Title: Mus musculus Plekha5 Pleckstrin homology domain containing, family A member 5

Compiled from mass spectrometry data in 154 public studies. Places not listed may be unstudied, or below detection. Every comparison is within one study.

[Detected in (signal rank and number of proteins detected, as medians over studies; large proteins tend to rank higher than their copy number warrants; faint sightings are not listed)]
- MH22a cells [#830 of 6300 (1 study)]
- glomeruli [#1300 of 9700 (1 study)]
- intestinal crypts [#1000 of 4100 (1 study)]
- thalamus [#1600 of 8800 (1 study)]
- ML-1 cells [#1800 of 7000 (1 study)]
- dentate gyrus [#1600 of 4700 (1 study)]
- cancer-associated fibroblasts [#1900 of 5500 (1 study)]
- prefrontal cortex [#2000 of 6200 (3 studies, 1300 to 2100)]
- intestinal epithelial cells [#2400 of 7300 (1 study)]
- cortical neurons [#2300 of 6600 (2 studies, 1800 to 2800)]
- kidney glomerulus [#2700 of 8800 (1 study)]
- B16 cells [#2200 of 5600 (1 study)]
- cerebral cortex [#2400 of 6700 (6 studies, 1600 to 3400)]
- head [#2300 of 5800 (1 study)]
- posterior presomitic mesoderm [#2600 of 7400 (1 study)]
- Th17 cells [#2400 of 6000 (1 study)]
- embryo [#2300 of 5700 (1 study)]
- anterior presomitic mesoderm [#2800 of 7500 (1 study)]
- glomerulus [#2700 of 7400 (2 studies, 2500 to 3000)]
- fibroblasts [#2900 of 7900 (1 study)]
- small intestine epithelium [#2300 of 4900 (1 study)]
- large intestine [#2800 of 7300 (1 study)]
- testis [#2800 of 7200 (4 studies, 1300 to 5200)]
- distal colon [#2600 of 6000 (1 study)]
- striatum [#2600 of 5600 (4 studies, 2400 to 3800)]
- somites [#3000 of 7500 (1 study)]
- intestine [#3000 of 7600 (3 studies, 1900 to 3400)]
- hippocampus [#2800 of 6600 (12 studies, middle half 2600 to 3300)]
- brain [#2700 of 6000 (18 studies, middle half 2000 to 3900)]
- podocytes [#2600 of 5500 (2 studies, 1800 to 3500)]
- Ba/F3 cells [#2500 of 4900 (1 study)]
- liver [#2800 of 6000 (21 studies, middle half 2300 to 3500)]
- olfactory bulb [#2700 of 5200 (2 studies, 2500 to 2900)]
- C2C12 cells [#3200 of 7200 (1 study)]
- small intestine [#2700 of 5200 (1 study)]
- proximal colon [#2900 of 5900 (1 study)]
- kidney [#3200 of 6800 (7 studies, 1900 to 3700)]
- hepatocytes [#3400 of 7100 (2 studies, 2900 to 3900)]
- thoracic aorta [#3600 of 7900 (1 study)]
- heart [#3000 of 5700 (4 studies, 1700 to 4200)]
- hepatoma cells [#3800 of 8600 (1 study)]
- mini-oocytes [#3200 of 6000 (1 study)]
- nucleus pulposus [#2700 of 4300 (1 study)]
- stomach [#3600 of 7700 (3 studies, 2800 to 3900)]
- kidney tubules [#3200 of 6100 (2 studies, 2800 to 3600)]
- alveolar type 2 cells [#2500 of 3700 (1 study)]
- gastruloids [#3100 of 5500 (1 study)]
- hypothalamus [#3300 of 6000 (1 study)]
- Hepa 1-6 cells [#2900 of 4500 (1 study)]
- colon [#3400 of 6100 (2 studies, 2000 to 4800)]
- ileum [#3400 of 6100 (1 study)]
- lung [#3700 of 7000 (7 studies, 1900 to 4700)]
- pancreas [#4000 of 7900 (1 study)]
- cerebellum [#3700 of 6700 (2 studies, 3300 to 4200)]
- pancreatic islets [#3500 of 5900 (3 studies, 3300 to 3800)]
- primary neurons [#4400 of 9200 (1 study)]
- retinal progenitor cells [#3200 of 4700 (1 study)]
- MIN6 cells [#4300 of 8300 (1 study)]
- spermatogonia [#3200 of 4600 (1 study)]
- skin fibroblasts [#3400 of 5400 (1 study)]
- embryonic stem cells [#4000 of 7200 (3 studies, 3500 to 4200)]
- Th2 cells [#4000 of 7200 (2 studies, 4000 to 4100)]
- pancreatic epithelial cells [#3500 of 5400 (1 study)]
- thymus [#4300 of 8000 (1 study)]
- embryonic fibroblasts [#3900 of 6500 (5 studies, 2000 to 4200)]
- lung fibroblasts [#4200 of 7100 (1 study)]
- CD8+ T cells [#4400 of 7700 (4 studies, 3400 to 5300)]
- cortical astrocytes [#4100 of 6500 (1 study)]
- brain endothelial cells [#4400 of 7200 (1 study)]
- left atrium [#3800 of 5500 (1 study)]
- primary myoblasts [#4000 of 6000 (1 study)]
- lymph node T cells [#4400 of 7000 (1 study)]
- hippocampal neurons [#4500 of 7300 (2 studies, 4400 to 4600)]
- spleen [#4900 of 8300 (3 studies, 3600 to 5300)]
- forebrain [#4700 of 7600 (1 study)]
- pancreatic cancer cells [#4800 of 7100 (1 study)]
- CD4+ T cells [#5000 of 7400 (3 studies, 4900 to 5100)]
- blood progenitor cells [#5400 of 8300 (1 study)]

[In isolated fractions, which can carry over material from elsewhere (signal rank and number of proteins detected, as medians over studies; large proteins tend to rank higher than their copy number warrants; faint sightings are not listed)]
- cerebral cortex, synaptosomes [#730 of 8100 (1 study)]
- hippocampus, synaptosomes [#820 of 8100 (1 study)]
- cerebral cortex, synaptoneurosomes [#1100 of 8600 (1 study)]
- cerebral cortex, cytosol [#1500 of 8200 (1 study)]
- hippocampus, cytosol [#2000 of 7800 (1 study)]

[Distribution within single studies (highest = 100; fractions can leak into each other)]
- brain 100, kidney 55, liver 43
- cerebral cortex 100, hippocampus 74, cerebellum 41
- large intestine 100, small intestine 89, liver 80, brain 79, down to spleen 30

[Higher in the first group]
- quizartinib (24 h) vs untreated, in mouse Ba/F3 cells expressing FLT3-ITD with the insertion in the juxtamembrane domain: 1.6-fold (n=4)
- 4 weeks vs 1 week of age, in brain of C57BL/6J mice: 1.6-fold (n=9)
- 72 h of epiblast-like cell induction vs untreated, in mouse embryonic stem cells (E14TG2a) differentiated towards epiblast-like cells: 1.9-fold (n=4)
- serum/LIF steady state vs 2iL ground state, in mouse E14Tg2a embryonic stem cells: quantified only in SL steady state (n=3)
- epiblast-like stem cells (72 h) vs 2iL ground state, in mouse E14Tg2a embryonic stem cells: quantified only in EpiLSC (n=3)
- 2iL to serum/LIF for 1 day vs 2iL, in mouse E14Tg2a embryonic stem cells: quantified only in SL day 1 (n=3)
- 72 h vs 0 h, in mouse embryonic stem cell-derived gastruloids: 1.5-fold (n=3)
- 96 h vs 0 h, in mouse embryonic stem cell-derived gastruloids: 1.9-fold (n=3)
- 120 h vs 0 h, in mouse embryonic stem cell-derived gastruloids: 1.7-fold (n=3)
- 48 h vs 0 h, in mouse embryonic stem cell-derived gastruloids: 1.5-fold (n=3)
- ethanol vs untreated, in wild-type cells, in mouse kidney medullary (KM) cells: quantified only in WT EtOH (n=3)
- Ndufs4 knockout vs non-targeting control, in allograft tumors of mouse melanoma cells grown in C57BL/6 mice: 1.4-fold (n=4)
- 4F mini-oocytes (day 21) vs in vivo fully grown oocytes, in oocyte-like cells (mini-oocytes) induced in culture from mouse embryonic stem cells vs fully grown oocytes collected from ovaries of mice: 2.4-fold (n=3)
- 8F mini-oocytes (day 21) vs in vivo fully grown oocytes, in oocyte-like cells (mini-oocytes) induced in culture from mouse embryonic stem cells vs fully grown oocytes collected from ovaries of mice: 2.2-fold (n=3)
- 4 weeks vs 1 week of age, in spleen of C57BL/6J mice: 1.5-fold (n=10)

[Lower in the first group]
- CD3/CD28 activation for 24 h vs non-stimulated, empty vector, in primary CD4+ T cells from mice transduced with an empty vector: 1.5-fold (n=4)
- CD3/CD28 activation for 48 h vs non-stimulated, empty vector, in primary CD4+ T cells from mice transduced with an empty vector: 1.5-fold (n=4)
- 4 weeks vs 1 week of age, in kidney of C57BL/6J mice: 1.6-fold (n=10)
- Slc6a6 (TauT) knockout vs wild type, in Lin-negative leukemia stem cells sorted from spleens of leukemic mice: 2.2-fold (n=5)
- CGI-58 ASO vs control ASO, both on CDAHFD, in liver of mice fed a choline-deficient, L-amino acid-defined, high-fat diet: 1.6-fold (n=6)
- postnatal day 5 vs day 2, in oocytes isolated from mouse ovaries: 2.1-fold (n=6)

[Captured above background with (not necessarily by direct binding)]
- PSD95 turboID vs no turboID, in streptavidin pull-downs of biotinylated proteins from mouse cortical neurons: 3.1-fold (n=2)
- GR ChIP vs IgG ChIP, low-fat diet, in anti-GR chromatin pull-downs from liver of mice on a low-fat diet vs anti-IgG chromatin pull-downs from liver of mice on a low-fat diet: quantified only in LF GR (n=3)
- GR ChIP vs IgG ChIP, high-fat diet, in anti-GR chromatin pull-downs from liver of mice on a high-fat diet vs anti-IgG chromatin pull-downs from liver of mice on a high-fat diet: quantified only in HF GR (n=3)
- BMAL1 pull-down vs IgG control, ZT7, in chromatin immunoprecipitates from formaldehyde-crosslinked liver of C57BL/6N mice: quantified only in BMAL1 ZT7 (n=4)
- CLOCK pull-down vs IgG control, ZT7, in chromatin immunoprecipitates from formaldehyde-crosslinked liver of C57BL/6N mice: quantified only in CLOCK ZT7 (n=4)
- GST-Zfp697 pull-down vs GST alone, in GST pull-downs from nuclear extracts of livers of adult male C57BL/6N mice: quantified only in GST-Zfp697 (n=3)

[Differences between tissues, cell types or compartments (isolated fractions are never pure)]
- cerebellum vs frontal cortex, in Mus musculus: 1.7-fold lower (n=8)
- kidney vs brain, in Mus musculus: 1.8-fold lower (n=2)
- kidney vs brain, in Mus musculus: 1.6-fold lower (n=2)
- kidney vs liver, ZT4, in Mus musculus nuclear extract: 1.8-fold lower (n=3)
- liver vs brain, in Mus musculus: 2.3-fold lower (n=2)
- liver vs brain, in Mus musculus: 1.3-fold lower (n=2)
- lung vs liver, ZT7, in Mus musculus nuclear extract: 2.1-fold lower (n=3)
- podocytes vs endothelial cells, in Mus musculus: 4.8-fold higher (n=5)

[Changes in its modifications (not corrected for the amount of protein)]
- S1020 phosphorylation (E9Q6H8): quizartinib (24 h) vs untreated, in mouse Ba/F3 cells expressing FLT3-ITD with the insertion in the juxtamembrane domain: 2-fold higher (n=4)
- S1020 phosphorylation (E9Q6H8): high KCl (56 mM, 5 min) vs low KCl (5.6 mM, 5 min), in cultured hippocampal neurons from mouse embryos (DIV21): 1.5-fold lower (n=4)
- S1103 phosphorylation (E9Q6H8): high KCl (56 mM, 5 min) vs low KCl (5.6 mM, 5 min), in cultured hippocampal neurons from mouse embryos (DIV21): 1.7-fold lower (n=4)
- S1243 phosphorylation (E9Q6H8): 24 h of epiblast-like cell induction vs untreated, in mouse embryonic stem cells (E14TG2a) differentiated towards epiblast-like cells: 5.4-fold higher (n=4)
- S1243 phosphorylation (UID95947): 0.1 Gy X-rays vs unirradiated, 0.5 h after irradiation, in mouse IB10 embryonic stem cells: 1.9-fold lower (n=6)
- S417 phosphorylation (E9Q6H8): high KCl (56 mM, 5 min) vs low KCl (5.6 mM, 5 min), in cultured hippocampal neurons from mouse embryos (DIV21): 1.5-fold lower (n=4)
- S478 and/or S481 phosphorylation (E9Q6H8): JAK2 V617F vs wild-type JAK2, both untreated, in mouse Ba/F3 pro-B cells expressing JAK2: 2.2-fold higher (n=4)
- S574 phosphorylation (E9Q6H8): etoposide (0.5 µM, 4 h) vs untreated, in mouse embryonic stem cells grown in SILAC medium: 1.8-fold lower (n=2)
- S574 phosphorylation (E9Q6H8): 450 mOsm/l medium vs 350 mOsm/l control, both at 37 °C, in quiescent primary lung fibroblasts from mice, grown to confluence in culture: 1.6-fold lower (n=2)
- S574 phosphorylation (E9Q6H8): 32 °C vs 37 °C, both in 350 mOsm/l medium, in quiescent primary lung fibroblasts from mice, grown to confluence in culture: 1.5-fold lower (n=2)
- S602 phosphorylation (E9Q6H8): ruxolitinib and EPO vs EPO alone, wild-type JAK2, in mouse Ba/F3 pro-B cells expressing JAK2: 1.6-fold higher (n=4)
- S613 phosphorylation (E9Q6H8): etoposide (0.5 µM, 4 h) vs untreated, in mouse embryonic stem cells grown in SILAC medium: 2.4-fold lower (n=2)
- S975 phosphorylation (E9Q6H8): high KCl (56 mM, 5 min) vs low KCl (5.6 mM, 5 min), in cultured hippocampal neurons from mouse embryos (DIV21): 1.8-fold lower (n=4)
- T1033 phosphorylation (E9Q6H8): JAK2 V617F vs wild-type JAK2, both untreated, in mouse Ba/F3 pro-B cells expressing JAK2: 1.6-fold lower (n=4)
- T1033 phosphorylation (E9Q6H8): 72 h of epiblast-like cell induction vs untreated, in mouse embryonic stem cells (E14TG2a) differentiated towards epiblast-like cells: 3.1-fold higher (n=4)
- T1256 phosphorylation (UID133249): 0.1 Gy X-rays vs unirradiated, 0.5 h after irradiation, in mouse IB10 embryonic stem cells: 2.3-fold lower (n=6)
- T1256 phosphorylation (UID133249): 1 Gy X-rays vs unirradiated, 0.5 h after irradiation, in mouse IB10 embryonic stem cells: 2.3-fold lower (n=6)
- T582 phosphorylation (E9Q6H8): high KCl (56 mM, 5 min) vs low KCl (5.6 mM, 5 min), in cultured hippocampal neurons from mouse embryos (DIV21): 1.5-fold lower (n=4)
- T980 phosphorylation (E9Q6H8): high KCl (56 mM, 5 min) vs low KCl (5.6 mM, 5 min), in cultured hippocampal neurons from mouse embryos (DIV21): 1.8-fold lower (n=4)
- Y1031 phosphorylation (E9Q6H8): dexamethasone vs untreated, both insulin-stimulated, in mouse 3T3-L1 adipocytes differentiated in culture: 1.5-fold lower (n=4)
- Y1031 phosphorylation (E9Q6H8): dexamethasone vs untreated, both unstimulated, in mouse 3T3-L1 adipocytes differentiated in culture: 1.7-fold lower (n=4)